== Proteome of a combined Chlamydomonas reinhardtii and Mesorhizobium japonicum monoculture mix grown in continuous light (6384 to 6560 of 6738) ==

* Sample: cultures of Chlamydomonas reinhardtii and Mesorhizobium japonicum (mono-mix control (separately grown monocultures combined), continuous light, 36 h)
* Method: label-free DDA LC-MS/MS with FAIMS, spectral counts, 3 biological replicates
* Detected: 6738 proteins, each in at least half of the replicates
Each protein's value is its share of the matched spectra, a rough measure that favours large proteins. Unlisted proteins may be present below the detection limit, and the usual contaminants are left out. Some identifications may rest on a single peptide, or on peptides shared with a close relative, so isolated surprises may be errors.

rank	gene	description	share (ppm)
6384	CHLRE_07g336400v5	Uncharacterized protein	21
6385	CHLRE_07g337050v5	RING-type E3 ubiquitin transferase	21
6386	CHLRE_07g312400v5	Diacylglycerol kinase	21
6387	CHLRE_07g344702v5	Uncharacterized protein	21
6388	CHLRE_07g346317v5	Glycosyl transferase CAP10 domain-containing protein	21
6389	CHLRE_07g346350v5	CRAL-TRIO domain-containing protein	21
6390	CHLRE_06g311950v5	EGF-like domain-containing protein	21
6391	CHLRE_06g309850v5	Uncharacterized protein	21
6392	CHLRE_07g350600v5	BTB domain-containing protein	21
6393	CHLRE_06g308750v5	Uncharacterized protein	21
6394	CHLRE_07g352750v5	Magnesium transporter	21
6395	CHLRE_07g352900v5	UDENN domain-containing protein	21
6396	CHLRE_06g307950v5	Large ribosomal subunit protein bL9c	21
6397	CHLRE_08g381950v5	Protein kinase domain-containing protein	21
6398	CHLRE_08g384700v5	Methyltransferase small domain-containing protein	21
6399	CHLRE_09g411950v5	Uncharacterized protein	21
6400	CHLRE_09g395547v5	Uncharacterized protein	21
6401	CHLRE_09g396250v5	phytol kinase	21
6402	CHLRE_06g271400v5	Uncharacterized protein	21
6403	CHLRE_06g270350v5	Beta-amylase	21
6404	CHLRE_09g396994v5	Cytochrome P450, CYP711 clan	21
6405	CHLRE_09g397993v5	Flagellar associated protein	21
6406	CHLRE_06g269250v5	Methyltransferase FkbM domain-containing protein	21
6407	CHLRE_09g400516v5	TLC domain-containing protein	21
6408	CHLRE_09g400950v5	Major facilitator superfamily (MFS) profile domain-containing protein	21
6409	CHLRE_06g267650v5	Protein kinase domain-containing protein	21
6410	CHLRE_06g267000v5	Formiminotransferase N-terminal subdomain domain-containing protein	21
6411	CHLRE_06g266250v5	Protein kinase domain-containing protein	21
6412	CHLRE_09g401367v5	BRISC and BRCA1-A complex member 2	21
6413	CHLRE_09g401400v5	Uncharacterized protein	21
6414	CHLRE_09g401701v5	Uncharacterized protein	21
6415	CHLRE_09g402150v5	Bacterial bifunctional deaminase-reductase C-terminal domain-containing protein	21
6416	CHLRE_09g403293v5	5-formyltetrahydrofolate cyclo-ligase	21
6417	CHLRE_09g406800v5	Signal peptidase complex catalytic subunit SEC11	21
6418	CHLRE_09g408150v5	Uncharacterized protein	21
6419	CHLRE_09g409801v5	HD/PDEase domain-containing protein	21
6420	CHLRE_09g411300v5	Uncharacterized protein	21
6421	CHLRE_09g411751v5	Uncharacterized protein	21
6422	CHLRE_09g395732v5	J domain-containing protein	21
6423	CHLRE_09g395500v5	TOG domain-containing protein	21
6424	CHLRE_06g279600v5	Uncharacterized protein	21
6425	CHLRE_09g395400v5	Uncharacterized protein	21
6426	CHLRE_06g278260v5	protein-serine/threonine phosphatase	21
6427	CHLRE_06g278238v5	Small EDRK-rich factor-like N-terminal domain-containing protein	21
6428	CHLRE_09g386143v5	Uncharacterized protein	21
6429	CHLRE_06g278224v5	Uncharacterized protein	21
6430	CHLRE_09g386350v5	Transcription elongation factor	21
6431	CHLRE_09g387689v5	Flagellar associated protein	21
6432	CHLRE_06g276050v5	ShKT domain-containing protein	21
6433	CHLRE_09g388450v5	Glucosamine inositolphosphorylceramide transferase 1 N-terminal domain-containing protein	21
6434	CHLRE_09g388875v5	Protein kinase domain-containing protein	21
6435	CHLRE_09g389245v5	J domain-containing protein	21
6436	CHLRE_09g389282v5	Central apparatus associated protein C1a-32	21
6437	CHLRE_09g389550v5	J domain-containing protein	21
6438	CHLRE_06g276001v5	Uncharacterized protein	21
6439	CHLRE_06g275950v5	Uncharacterized protein	21
6440	CHLRE_09g391726v5	Uncharacterized protein	21
6441	CHLRE_09g391801v5	Peptidase M43 pregnancy-associated plasma-A domain-containing protein	21
6442	CHLRE_06g274950v5	BEACH domain-containing protein	21
6443	CHLRE_09g393876v5	tRNA/rRNA methyltransferase SpoU type domain-containing protein	21
6444	CHLRE_06g272500v5	Uncharacterized protein	21
6445	CHLRE_09g394100v5	AP complex subunit sigma	21
6446	CHLRE_09g395300v5	MAGE domain-containing protein	21
6447	CHLRE_12g512700v5	TFIIE beta domain-containing protein	21
6448	CHLRE_12g483750v5	Uncharacterized protein	21
6449	CHLRE_01g054700v5	Uncharacterized protein	21
6450	CHLRE_02g144002v5	Pseudouridine synthase RsuA/RluA-like domain-containing protein	21
6451	CHLRE_13g586550v5	Uncharacterized protein	21
6452	CHLRE_16g666400v5	Uncharacterized protein	21
6453	CHLRE_13g588250v5	Uncharacterized protein	21
6454	CHLRE_02g145231v5	Protein MAK16 homolog	21
6455	CHLRE_02g145200v5	Malonyl-CoA decarboxylase	21
6456	SUVH3	Histone-lysine N-methyltransferase, H3 lysine-9 specific SUVH3	21
6457	CHLRE_02g094900v5	Uncharacterized protein	21
6458	CHLRE_13g591851v5	Transmembrane protein	21
6459	CHLRE_13g602300v5	NOL1/NOP2/Sun domain family member 4	21
6460	CHLRE_13g606350v5	Methyl-accepting transducer domain-containing protein	21
6461	CHLRE_13g602500v5	gamma-glutamylcyclotransferase	21
6462	CHLRE_16g663100v5	UDP-N-acetylglucosamine--dolichyl-phosphate N-acetylglucosaminephosphotransferase	21
6463	CHLRE_13g602600v5	Uncharacterized protein	21
6464	CHLRE_02g095045v5	PHD-type domain-containing protein	21
6465	CHLRE_16g662300v5	Sm domain-containing protein	21
6466	CHLRE_13g602750v5	AP2/ERF domain-containing protein	21
6467	CHLRE_13g603250v5	Tbc2 translation factor, chloroplastic	21
6468	CHLRE_02g143600v5	SAC3/GANP/THP3 conserved domain-containing protein	21
6469	CHLRE_13g586400v5	Isopenicillin N synthase-like Fe(2+) 2OG dioxygenase domain-containing protein	21
6470	CHLRE_16g667150v5	Uncharacterized protein	21
6471	CHLRE_02g089000v5	Uncharacterized protein	21
6472	CHLRE_13g582650v5	Protein kinase domain-containing protein	21
6473	CHLRE_13g568150v5	Uncharacterized protein	21
6474	CHLRE_13g568850v5	Iron-sulfur cluster assembly protein	21
6475	CHLRE_16g672753v5	MAT1 centre domain-containing protein	21
6476	CHLRE_03g145107v5	Kinesin-like protein	21
6477	CHLRE_03g144727v5	Peptidase S54 rhomboid domain-containing protein	21
6478	CHLRE_16g670617v5	Uncharacterized protein	21
6479	CHLRE_03g144384v5	Uncharacterized protein	21
6480	CHLRE_03g143807v5	Uncharacterized protein	21
6481	CHLRE_13g573550v5	Uncharacterized protein	21
6482	CHLRE_13g574250v5	Protein kinase domain-containing protein	21
6483	CHLRE_02g102150v5	Uncharacterized protein	21
6484	CHLRE_16g669600v5	Uncharacterized protein	21
6485	CHLRE_13g575600v5	Uncharacterized protein	21
6486	CHLRE_13g575701v5	Uncharacterized protein	21
6487	CHLRE_13g576150v5	asparaginase	21
6488	CHLRE_13g579200v5	Protein kinase domain-containing protein	21
6489	CHLRE_13g581550v5	tRNA(His) guanylyltransferase	21
6490	CHLRE_16g660750v5	C2 domain-containing protein	21
6491	CHLRE_13g606550v5	Uncharacterized protein	21
6492	CHLRE_13g563800v5	Myosin motor domain-containing protein	21
6493	CHLRE_02g109000v5	RING-type E3 ubiquitin transferase	21
6494	CHLRE_14g620400v5	Signal peptidase complex subunit 3	21
6495	CHLRE_16g653000v5	RecQ-mediated genome instability protein 1	21
6496	CHLRE_14g628450v5	PPIase cyclophilin-type domain-containing protein	21
6497	CHLRE_02g115000v5	Uncharacterized protein	21
6498	CHLRE_02g112650v5	HIG1 domain-containing protein	21
6499	CHLRE_02g096350v5	FAD dependent oxidoreductase domain-containing protein	21
6500	CHLRE_14g630500v5	tRNA-intron lyase	21
6501	CHLRE_02g097050v5	Glycosyltransferase family 92 protein	21
6502	CHLRE_16g649466v5	Sodium/calcium exchanger membrane region domain-containing protein	21
6503	CHLRE_12g516100v5	Uncharacterized protein	21
6504	CHLRE_14g631200v5	IC97/Casc1 N-terminal domain-containing protein	21
6505	CHLRE_14g632050v5	C2 domain-containing protein	21
6506	CHLRE_16g648600v5	MYND-type domain-containing protein	21
6507	CHLRE_02g106550v5	Survival of motor neuron-related-splicing factor 30	21
6508	CHLRE_14g632847v5	EGF-like domain-containing protein	21
6509	CHLRE_02g104100v5	Non-haem dioxygenase N-terminal domain-containing protein	21
6510	CHLRE_02g102100v5	Methyltransferase domain-containing protein	21
6511	CHLRE_15g634750v5	Uncharacterized protein	21
6512	CHLRE_14g619800v5	Uncharacterized protein	21
6513	CHLRE_14g619613v5	Uncharacterized protein	21
6514	CHLRE_14g618900v5	BTB domain-containing protein	21
6515	CHLRE_16g653550v5	Uncharacterized protein	21
6516	CHLRE_16g660000v5	GDT1 family protein	21
6517	CHLRE_16g659700v5	Uncharacterized protein	21
6518	CHLRE_02g143587v5	Uncharacterized protein	21
6519	CHLRE_02g143567v5	Uncharacterized protein	21
6520	CHLRE_14g608050v5	Uncharacterized protein	21
6521	CHLRE_16g657300v5	Uncharacterized protein	21
6522	CHLRE_02g095127v5	NADP-dependent oxidoreductase domain-containing protein	21
6523	CHLRE_16g655700v5	Uncharacterized protein	21
6524	CHLRE_02g095141v5	FAD-binding domain-containing protein	21
6525	CHLRE_14g609950v5	Uncharacterized protein	21
6526	CHLRE_02g116300v5	Spt4/RpoE2 zinc finger domain-containing protein	21
6527	CHLRE_14g610050v5	Uncharacterized protein	21
6528	CHLRE_16g655600v5	VASt domain-containing protein	21
6529	CHLRE_14g614000v5	Transmembrane protein	21
6530	CHLRE_02g115800v5	Uncharacterized protein	21
6531	CHLRE_02g115300v5	Amino acid transporter transmembrane domain-containing protein	21
6532	CHLRE_14g618700v5	Small ribosomal subunit protein uS7 domain-containing protein	21
6533	CHLRE_03g150650v5	Ubiquitin-like domain-containing protein	21
6534	CHLRE_16g670250v5	B30.2/SPRY domain-containing protein	21
6535	CHLRE_03g150900v5	Uncharacterized protein	21
6536	CHLRE_03g179800v5	Uncharacterized protein	21
6537	CHLRE_02g086550v5	Radical SAM core domain-containing protein	21
6538	CHLRE_03g181600v5	Uncharacterized protein	21
6539	CHLRE_12g534650v5	Protein kinase domain-containing protein	21
6540	CHLRE_16g676050v5	Actin-related protein 3	21
6541	Q39580	Dynein 8 kDa light chain, flagellar outer arm	21
6542	CHLRE_16g675600v5	SET domain-containing protein	21
6543	CHLRE_12g536600v5	Flagellar associated protein	21
6544	CHLRE_12g537700v5	Uncharacterized protein	21
6545	CHLRE_12g549400v5	Uncharacterized protein	21
6546	CHLRE_12g539750v5	DEK-C domain-containing protein	21
6547	CHLRE_12g539900v5	Dehydrogenase E1 component domain-containing protein	21
6548	CHLRE_12g540400v5	Uncharacterized protein	21
6549	CHLRE_12g544000v5	NADP-dependent oxidoreductase domain-containing protein	21
6550	CHLRE_16g674739v5	Abscisic acid G-protein coupled receptor-like domain-containing protein	21
6551	CHLRE_12g547400v5	Uncharacterized protein	21
6552	CHLRE_03g172650v5	Epsilon tubulin	21
6553	CHLRE_12g532000v5	Uncharacterized protein	21
6554	CHLRE_02g084350v5	GDT1 family protein	21
6555	CHLRE_12g528800v5	Uncharacterized protein	21
6556	CHLRE_02g083850v5	Uncharacterized protein	21
6557	CHLRE_12g517600v5	Protein kinase domain-containing protein	21
6558	CHLRE_03g195500v5	Patatin	21
6559	CHLRE_16g684000v5	WLM domain-containing protein	21
6560	CHLRE_03g194650v5	AB hydrolase-1 domain-containing protein	21